# Asparaginyl-Glutamic acid

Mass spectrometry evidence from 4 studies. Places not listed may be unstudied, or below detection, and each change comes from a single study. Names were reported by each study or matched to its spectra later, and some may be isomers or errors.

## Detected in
- feces (Homo sapiens)  2 studies
- cultured cells (Eggerthella lenta)  1 study
- cultured cells (Fusobacterium nucleatum)  1 study
- A549 cells (Homo sapiens)  1 study
- A549 cells (Homo sapiens with Rickettsia parkeri)  1 study